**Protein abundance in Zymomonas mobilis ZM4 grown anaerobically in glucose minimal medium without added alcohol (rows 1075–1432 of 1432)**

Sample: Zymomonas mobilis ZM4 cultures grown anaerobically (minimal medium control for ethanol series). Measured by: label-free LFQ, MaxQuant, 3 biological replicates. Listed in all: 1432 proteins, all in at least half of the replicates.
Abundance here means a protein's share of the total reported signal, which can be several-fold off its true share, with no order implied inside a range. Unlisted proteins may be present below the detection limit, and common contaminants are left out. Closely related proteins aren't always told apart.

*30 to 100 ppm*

| gene or accession | protein |
| --- | --- |
| ZMO0325 | Beta-barrel assembly complex subunit BamF |
| ZMO1197 |  |
| ZMO1541 | Ferrous iron transport protein B |
| ZMO1808 | Uncharacterized protein |
| ZMO1917 | 8-amino-7-oxononanoate synthase |

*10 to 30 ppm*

| gene | description |
| --- | --- |
| aat | Leucyl/phenylalanyl-tRNA--protein transferase |
| acpS | Holo-[acyl-carrier-protein] synthase |
| atpB | ATP synthase subunit a |
| coaD | Phosphopantetheine adenylyltransferase |
| coaE | Dephospho-CoA kinase |
| coaX | Type III pantothenate kinase |
| dxs2 | 1-deoxy-D-xylulose-5-phosphate synthase 2 |
| ftsQ | Cell division protein FtsQ |
| glnD | Bifunctional uridylyltransferase/uridylyl-removing enzyme |
| gntP | Gluconate permease |
| hemH | Ferrochelatase |
| ihfA | Integration host factor subunit alpha |
| lexA | LexA repressor |
| lipB | Octanoyltransferase |
| lolD | Lipoprotein-releasing system ATP-binding protein LolD |
| miaA | tRNA dimethylallyltransferase |
| nifH | Nitrogenase iron protein |
| rluD | Ribosomal large subunit pseudouridine synthase D |
| rmuC | DNA recombination protein RmuC homolog |
| rnhA | Ribonuclease H |
| rnhB | Ribonuclease HII |
| ruvA | Holliday junction branch migration complex subunit RuvA |
| sacA | Sucrose-6-phosphate hydrolase |
| tdk | Thymidine kinase |
| tilS | tRNA(Ile)-lysidine synthase |
| trmD | tRNA (guanine-N(1)-)-methyltransferase |
| truA | tRNA pseudouridine synthase A |
| xseB | Exodeoxyribonuclease 7 small subunit |
| ZMO0001 | TonB-dependent receptor plug |
| ZMO0002 | Aminotransferase class I and II |
| ZMO0012 | Heme chaperone HemW |
| ZMO0018 |  |
| ZMO0020 | LUD domain-containing protein |
| ZMO0028 | Restriction endonuclease |
| ZMO0043 | Nucleoside triphosphate pyrophosphatase |
| ZMO0059 | Glycerate kinase |
| ZMO0060 | Uncharacterized protein |
| ZMO0082 | Chemotaxis protein methyltransferase |
| ZMO0085 | Methyl-accepting chemotaxis sensory transducer |
| ZMO0087 | Uncharacterized protein |
| ZMO0092 | Uncharacterized protein |
| ZMO0112 | PepSY domain-containing protein |
| ZMO0116 | Transcriptional regulator, BadM/Rrf2 family |
| ZMO0121 | Replication-associated recombination protein A |
| ZMO0124 | ATPase-like protein |
| ZMO0133 | Sel1 domain protein repeat-containing protein |
| ZMO0137 | Sel1 domain protein repeat-containing protein |
| ZMO0175 | Uncharacterized protein |
| ZMO0190 | Transcriptional regulator, RpiR family |
| ZMO0219 | Helicase domain protein |
| ZMO0222 | DUF1330 domain-containing protein |
| ZMO0223 | Putative auto-transporter adhesin head GIN domain-containing protein |
| ZMO0233 | SnoaL-like domain-containing protein |
| ZMO0258 | histidine kinase |
| ZMO0264 | Aspartyl protease |
| ZMO0267 | Aspartyl protease |
| ZMO0281 | Transcriptional regulator, TetR family |
| ZMO0313 | L-2-amino-thiazoline-4-carboxylic acid hydrolase-like protein |
| ZMO0314 | Cardiolipin synthase |
| ZMO0315 | C-type lysozyme inhibitor domain-containing protein |
| ZMO0321 | dihydrofolate reductase |
| ZMO0343 | Probable branched-chain-amino-acid aminotransferase |
| ZMO0345 | Endonuclease/exonuclease/phosphatase |
| ZMO0351 | DNA helicase |
| ZMO0356 | Cell shape-determining protein MreC |
| ZMO0371 | Aspartate racemase |
| ZMO0387 | Phage major head protein |
| ZMO0399 | Peptidase S74 domain-containing protein |
| ZMO0403 | Ppx/GppA phosphatase |
| ZMO0416 |  |
| ZMO0459 | Lipoprotein releasing system, transmembrane protein, LolC/E family |
| ZMO0469 | Uncharacterized protein |
| ZMO0471 | Transcriptional regulator, LysR family |
| ZMO0476 | Riboflavin biosynthesis protein RibD |
| ZMO0488 | Lipoprotein |
| ZMO0507 | Protein ZMO0507 |
| ZMO0509 | Uncharacterized protein |
| ZMO0548 | histidine kinase |
| ZMO0562 | Aminotransferase class I and II |
| ZMO0573 | Glutaredoxin, GrxB family |
| ZMO0578 | Sodium:dicarboxylate symporter |
| ZMO0601 | histidine kinase |
| ZMO0624 |  |
| ZMO0631 | Sigma54 specific transcriptional regulator, Fis family |
| ZMO0652 | Flagellar secretion chaperone FliS |
| ZMO0658 | Peptidase M20 |
| ZMO0659 | HAD-superfamily subfamily IB hydrolase, TIGR01490 |
| ZMO0686 | Signal transduction protein |
| ZMO0710 | DUF2066 domain-containing protein |
| ZMO0711 | ATPase involved in DNA replication initiation |
| ZMO0747 | DUF3617 family protein |
| ZMO0754 | Sterol-binding domain protein |
| ZMO0770 | Magnesium transporter MgtE |
| ZMO0774 | Transcriptional regulator, LysR family |
| ZMO0777 | Beta-lactamase domain protein |
| ZMO0809 | UPF0235 protein ZMO0809 |
| ZMO0846 | Sodium/hydrogen exchanger |
| ZMO0850 | Sigma54 specific transcriptional regulator, Fis family |
| ZMO0868 | Hopene-associated glycosyltransferase HpnB |
| ZMO0873 | Hopanoid-associated phosphorylase |
| ZMO0893 | Beta-lactamase |
| ZMO0919 | diguanylate cyclase |
| ZMO0922 | Helix-turn-helix domain-containing protein |
| ZMO0939 | Guanine deaminase |
| ZMO0940 | Transcriptional regulator, MarR family |
| ZMO0947 | Glycosyl transferase family 2 |
| ZMO0950 | GCN5-related N-acetyltransferase |
| ZMO0952 |  |
| ZMO0981 | ABC transporter related protein |
| ZMO0984 | Peptidase M23 |
| ZMO1007 | Uncharacterized protein |
| ZMO1012 | Uncharacterized protein |
| ZMO1018 | Phospholipid/cholesterol/gamma-HCH transport system permease protein |
| ZMO1020 | ornithine decarboxylase |
| ZMO1026 | Uncharacterized protein |
| ZMO1027 | Anaerobic ribonucleoside-triphosphate reductase activating protein |
| ZMO1064 | Phage shock protein B |
| ZMO1065 | Phage shock protein C, PspC |
| ZMO1084 | Cyclic di-GMP-binding protein |
| ZMO1088 |  |
| ZMO1091 | DNA polymerase III, delta prime subunit |
| ZMO1094 | Beta-lactamase domain protein |
| ZMO1102 | histidine kinase |
| ZMO1121 | Transcriptional regulator, MerR family |
| ZMO1125 | histidine kinase |
| ZMO1129 | Uncharacterized protein |
| ZMO1131 | Cyclase/dehydrase |
| ZMO1164 | Phosphate regulon transcriptional regulatory protein PhoB |
| ZMO1169 | ATPase BadF/BadG/BcrA/BcrD type |
| ZMO1170 | Antibiotic biosynthesis monooxygenase |
| ZMO1185 | Uracil-DNA glycosylase superfamily |
| ZMO1189 | 2-polyprenylphenol 6-hydroxylase |
| ZMO1194 | DNA protecting protein DprA |
| ZMO1207 | Nitrilase/cyanide hydratase and apolipoprotein N-acyltransferase |
| ZMO1213 | Uncharacterized protein |
| ZMO1231 | Single-stranded-DNA-specific exonuclease RecJ |
| ZMO1232 | Glycosyl transferase group 1 |
| ZMO1248 | DUF3617 family protein |
| ZMO1260 | TonB-dependent receptor |
| ZMO1261 | Extracellular solute-binding protein family 3 |
| ZMO1265 | Metal-binding protein |
| ZMO1268 | DNA-binding MarR family transcriptional regulator |
| ZMO1273 | Amidohydrolase 3 |
| ZMO1276 | Uncharacterized protein |
| ZMO1295 |  |
| ZMO1308 | DNA polymerase III chi subunit HolC |
| ZMO1317 | Thymidylate kinase |
| ZMO1322 | Two component transcriptional regulator, winged helix family |
| ZMO1336 | Transcriptional regulator, LysR family |
| ZMO1337 | Putative quercetin 2,3-dioxygenase ZMO1337 |
| ZMO1365 | diguanylate cyclase |
| ZMO1390 | Phosphatidate cytidylyltransferase |
| ZMO1393 | Permease YjgP/YjgQ family protein |
| ZMO1399 | Fatty acid hydroxylase |
| ZMO1402 | Iron-sulfur cluster assembly accessory protein |
| ZMO1413 | Ribosomal-protein-alanine acetyltransferase |
| ZMO1414 | Peptidase M22 glycoprotease |
| ZMO1432 | Fusaric acid resistance protein conserved region |
| ZMO1433 | DNA-directed DNA polymerase |
| ZMO1447 | GumN family protein |
| ZMO1455 | Resolvase domain protein |
| ZMO1461 | Aminoglycoside phosphotransferase |
| ZMO1463 | TonB-dependent receptor |
| ZMO1470 | Transglycosylase domain protein |
| ZMO1495 | Corrinoid adenosyltransferase |
| ZMO1506 | Uncharacterized protein |
| ZMO1510 |  |
| ZMO1536 | ATPase involved in DNA repair |
| ZMO1540 | FeoA family protein |
| ZMO1549 | BolA family protein |
| ZMO1568 | TonB-dependent receptor |
| ZMO1574 | Transcriptional regulator, LysR family |
| ZMO1578 | Short-chain dehydrogenase/reductase SDR |
| ZMO1579 | Hydrolases of the alpha/beta superfamily K06889 |
| ZMO1603 | Beta-lactamase hydrolase-like protein phosphatase-like domain-containing protein |
| ZMO1611 | DUF3618 domain-containing protein |
| ZMO1625 |  |
| ZMO1644 | DEAD/DEAH box helicase domain protein |
| ZMO1650 | Beta-lactamase |
| ZMO1655 | Antioxidant, AhpC/TSA family protein |
| ZMO1660 | Rap1a immunity protein domain-containing protein |
| ZMO1662 |  |
| ZMO1670 | Uncharacterized protein |
| ZMO1672 | Uncharacterized protein |
| ZMO1676 | DUF721 domain-containing protein |
| ZMO1677 | Adenine DNA glycosylase |
| ZMO1679 | AMP nucleosidase |
| ZMO1696 | Zinc-type alcohol dehydrogenase-like protein |
| ZMO1728 | Uncharacterized protein |
| ZMO1734 | CDP-glycerol:poly(Glycerophosphate) glycerophosphotransferase |
| ZMO1735 | Glycosyl transferase group 1 |
| ZMO1743 | Bis(5'nucleosyl)-tetraphosphatase, ApaH |
| ZMO1750 | Proteinase inhibitor I42 chagasin domain-containing protein |
| ZMO1766 | Mg2 transporter protein CorA family protein |
| ZMO1788 | Uncharacterized protein |
| ZMO1806 | Acetyltransferase |
| ZMO1815 | TonB-dependent siderophore receptor |
| ZMO1877 | Glutamine cyclotransferase |
| ZMO1880 | Uncharacterized protein |
| ZMO1883 | D-isomer specific 2-hydroxyacid dehydrogenase NAD-binding protein |
| ZMO1884 |  |
| ZMO1896 |  |
| ZMO1903 | Hydroxymethylbilane synthase |
| ZMO1914 | Integrase family protein |
| ZMO1915 |  |
| ZMO1916 | Uncharacterized protein |
| ZMO1950 | Aminotransferase |
| ZMO1961 | DUF2336 domain-containing protein |
| ZMO1975 | Ornithine cyclodeaminase/mu-crystallin |
| ZMO1979 | Chromosome partitioning protein ParA |
| ZMO1986 | TonB-dependent receptor plug |
| ZMO1989 | Methylated-DNA/protein-cysteine methyltransferase |
| ZMO2007 | DUF2155 domain-containing protein |
| ZMO2023 | peptidoglycan lytic exotransglycosylase |
| ZMOp108 |  |
| ZMOp109 |  |
| ZMOp202 |  |
| ZMOp203 |  |
| ZMOp208 |  |
| ZMOp318 |  |
| ZMOp332 |  |
| ZMOp334 |  |
| ZMOp338 |  |
| ZMOp415 |  |

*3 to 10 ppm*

| gene or accession | protein |
| --- | --- |
| ccmA | Cytochrome c biogenesis ATP-binding export protein CcmA |
| hrcA | Heat-inducible transcription repressor HrcA |
| plsY | Glycerol-3-phosphate acyltransferase |
| ruvC | Crossover junction endodeoxyribonuclease RuvC |
| ssuB | Aliphatic sulfonates import ATP-binding protein SsuB |
| tatB | Sec-independent protein translocase protein TatB |
| uvrC | UvrABC system protein C |
| yacG | DNA gyrase inhibitor YacG |
| ZMO0033 | UPF0260 protein ZMO0033 |
| ZMO0050 | Transcriptional regulator, LysR family |
| ZMO0192 | Peptidase M48 Ste24p |
| ZMO0195 | N-acetylmuramoyl-L-alanine amidase |
| ZMO0197 | Penicillin-binding protein 1A |
| ZMO0208 | GCN5-related N-acetyltransferase |
| ZMO0230 | ABC transporter related protein |
| ZMO0231 | Uncharacterized protein |
| ZMO0250 | Response regulator receiver protein |
| ZMO0252 | Major intrinsic protein |
| ZMO0263 | Aspartyl protease |
| ZMO0265 | Uncharacterized protein |
| ZMO0268 | Uncharacterized protein |
| ZMO0269 | Uncharacterized protein |
| ZMO0271 |  |
| ZMO0274 | RNA polymerase sigma-54 factor |
| ZMO0277 | Lipopolysaccharide export system protein LptC |
| ZMO0290 | DUF445 domain-containing protein |
| ZMO0307 | Capsule polysaccharide biosynthesis protein |
| ZMO0331 | Murein endopeptidase K |
| ZMO0336 | Heat shock protein DnaJ domain protein |
| ZMO0346 | Ammonium transporter |
| ZMO0349 | UPF0301 protein ZMO0349 |
| ZMO0383 | Uncharacterized protein |
| ZMO0401 | Diguanylate cyclase/phosphodiesterase |
| ZMO0448 | Cell wall hydrolase SleB |
| ZMO0456 | Ferredoxin |
| ZMO0479 | Peptidoglycan-binding LysM |
| ZMO0495 | Translocation and assembly module TamB C-terminal domain-containing protein |
| ZMO0500 | AcrB/AcrD/AcrF family protein |
| ZMO0502 | Uncharacterized protein |
| ZMO0513 | Phosphoesterase PA-phosphatase related protein |
| ZMO0571 | Binding-protein-dependent transport systems inner membrane component |
| ZMO0617 | OmpA-like domain-containing protein |
| ZMO0647 |  |
| ZMO0663 | DNA repair protein RadC |
| ZMO0674 | Cupin domain-containing protein |
| ZMO0680 |  |
| ZMO0688 | Auxin Efflux Carrier |
| ZMO0695 | Uncharacterized protein |
| ZMO0703 | Acyl-peptide hydrolase |
| ZMO0705 | Regulatory protein RecX |
| ZMO0718 |  |
| ZMO0751 | Mov34/MPN/PAD-1 family protein |
| ZMO0793 | Uncharacterized protein |
| ZMO0800 | ABC transporter related protein |
| ZMO0860 | Ferredoxin |
| ZMO0880 | histidine kinase |
| ZMO0907 | Glucans biosynthesis glucosyltransferase H |
| ZMO0928 | Peptidase S58 DmpA |
| ZMO0956 | Ubiquinol-cytochrome c reductase iron-sulfur subunit |
| ZMO0958 | Cytochrome c1 |
| ZMO0966 | Drug resistance transporter, EmrB/QacA subfamily |
| ZMO0972 | Hopanoid biosynthesis associated glycosyl transferase protein HpnI |
| ZMO0978 | Periplasmic binding protein |
| ZMO1010 | Cytoplasmic protein |
| ZMO1042 | TPM domain-containing protein |
| ZMO1045 | Phosphate-selective porin O and P |
| ZMO1049 | Phosphate transport system permease protein PstA |
| ZMO1061 | Sigma54 specific transcriptional acivator, PspF, Fis family |
| ZMO1062 | TonB C-terminal domain-containing protein |
| ZMO1101 | tRNA threonylcarbamoyladenosine biosynthesis protein TsaE |
| ZMO1151 | Phosphatidate cytidylyltransferase |
| ZMO1162 | histidine kinase |
| ZMO1196 | Major facilitator superfamily MFS_1 |
| ZMO1216 | histidine kinase |
| ZMO1252 | Cytochrome c biogenesis factor-like protein |
| ZMO1254 | Redoxin domain protein |
| ZMO1298 | TonB-dependent receptor plug |
| ZMO1377 | OmpL-like beta-barrel porin-2 |
| ZMO1394 | Permease YjgP/YjgQ family protein |
| ZMO1395 | N-formylglutamate amidohydrolase |
| ZMO1425 | Thiamine monophosphate synthase |
| ZMO1428 | Diacylglycerol kinase catalytic region |
| ZMO1449 | Mannitol dehydrogenase domain protein |
| ZMO1477 | Uncharacterized protein |
| ZMO1497 | Amino acid permease-associated region |
| ZMO1545 | Heat shock protein DnaJ domain protein |
| ZMO1547 | Transcriptional regulator, TetR family |
| ZMO1584 |  |
| ZMO1587 | Uncharacterized protein |
| ZMO1624 | Mg chelatase, subunit ChlI |
| ZMO1628 | PepSY-associated TM helix domain protein |
| ZMO1634 | Smr protein/MutS2 |
| ZMO1647 | 2-amino-4-hydroxy-6-hydroxymethyldihydropteridine pyrophosphokinase |
| ZMO1697 | Transcriptional regulator, HxlR family |
| ZMO1700 | Uncharacterized protein |
| ZMO1711 | PurR-regulated permease PerM |
| ZMO1739 | Signal transduction histidine kinase, LytS |
| ZMO1809 |  |
| ZMO1811 |  |
| ZMO1820 | Nitrogen fixation protein FixT |
| ZMO1828 | Nitrogen fixation protein NifX |
| ZMO1848 | Periplasmic binding protein |
| ZMO1853 | Dihydrodipicolinate synthetase |
| ZMO1855 | Glutamine amidotransferase class-I |
| ZMO1857 | Transcriptional regulator, LysR family |
| ZMO1859 | Carbohydrate-selective porin OprB |
| ZMO1868 | Biotin/acetyl-CoA-carboxylase ligase |
| ZMO1921 |  |
| ZMO1923 | Sulfatase |
| ZMO1944 | Transcriptional regulator, GntR family with aminotransferase domain |
| ZMO1945 | Phenazine biosynthesis protein PhzF family |
| ZMO1949 | Ribosyldihydronicotinamide dehydrogenase (Quinone) |
| ZMO1960 | Uncharacterized protein |
| ZMO1997 | Protoporphyrinogen IX oxidase |
| ZMO2005 | ATP synthase protein I |
| ZMO2026 | Uncharacterized protein |
| ZMOp105 |  |
| ZMOp107 |  |
| ZMOp211 |  |
| ZMOp217 |  |
| ZMOp219 |  |
| ZMOp222 |  |
| ZMOp327 |  |
| ZMOp420 |  |
| ZMOp430 |  |

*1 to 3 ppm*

| gene name | name |
| --- | --- |
| ZMO0031 | TonB-dependent receptor |
| ZMO0394 | Uncharacterized protein |
| ZMO1372 | Short-chain dehydrogenase/reductase SDR |
| ZMO1668 | Disulfide bond formation protein DsbB |